Title: Probable methyltransferase PMT1 (At3g23300) in Arabidopsis thaliana [Q8H118]

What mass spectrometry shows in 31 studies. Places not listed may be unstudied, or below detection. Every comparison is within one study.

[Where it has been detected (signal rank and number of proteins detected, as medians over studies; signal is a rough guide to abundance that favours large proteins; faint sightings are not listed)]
cell suspension culture — #1100 of 4800 (1 study)
root — #1400 of 6600 (5 studies, 680 to 2200)
seedling — #1500 of 4400 (8 studies, middle half 1100 to 2200)
leaf — #1500 of 3800 (2 studies, 890 to 2000)
seed — #2600 of 7800 (1 study)
shoot — #2000 of 4400 (5 studies, 1000 to 3300)
cultured cells — #1800 of 3500 (3 studies, 1400 to 1900)
whole plant — #2100 of 4600 (5 studies, 1100 to 2800)
mature pollen — #2000 of 3700 (1 study)

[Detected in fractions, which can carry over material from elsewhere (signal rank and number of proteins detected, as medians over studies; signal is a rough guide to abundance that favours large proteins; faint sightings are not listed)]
root, plasma membrane — #170 of 4800 (1 study)
leaf, Golgi apparatus — #200 of 730 (1 study)
seed, polysomes — #1000 of 5300 (1 study)
inflorescence, nuclei-enriched extract — #810 of 3200 (1 study)
chloroplasts — #930 of 3700 (1 study)
seed, monosomes — #1500 of 6300 (1 study)

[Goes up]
150 mM NaCl for 2 days vs untreated, in Col-0 [seedlings of Arabidopsis thaliana Col-0]: 1.5× (n=3)

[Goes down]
imbibed (48 h) vs after-ripened seeds, monosomal fraction [seeds of Arabidopsis thaliana accession Col-0]: 2.8× (n=3)
imbibed (48 h) vs after-ripened seeds, monosomal fraction [seeds of Arabidopsis thaliana accession Cvi-0]: 6.2× (n=3)
Cvi-0 vs Col-0, imbibed seeds, monosomal fraction [seeds of Arabidopsis thaliana accession Cvi-0 vs seeds of Arabidopsis thaliana accession Col-0]: 2.1× (n=3)
Cvi-0 vs Col-0, imbibed seeds, polysomal fraction [seeds of Arabidopsis thaliana accession Cvi-0 vs seeds of Arabidopsis thaliana accession Col-0]: 5.1× (n=3)
carbon starvation vs control with carbon, in atg7 knockout [Arabidopsis thaliana plants]: quantified only in atg7 control (n=4)
nitrogen starvation vs control with nitrogen, in atg7 knockout [Arabidopsis thaliana plants]: 1.8× (n=4)